Title: Sus scrofa MSMB, Beta-microseminoprotein

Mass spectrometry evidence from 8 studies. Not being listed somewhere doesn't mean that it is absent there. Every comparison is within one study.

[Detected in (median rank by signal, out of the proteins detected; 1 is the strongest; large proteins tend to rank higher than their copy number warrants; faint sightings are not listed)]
• sperm  #600 of 1800 (1 study)
• cerebrospinal fluid  #470 of 740 (1 study)
• distal colon  #1800 of 3200 (1 study)
• granulosa cells  #2400 of 4300 (1 study)

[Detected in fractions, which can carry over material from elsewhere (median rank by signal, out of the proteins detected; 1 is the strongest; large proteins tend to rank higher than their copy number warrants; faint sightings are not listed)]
• seminal plasma, extracellular vesicles  #86 of 1500 (4 studies, 21 to 110)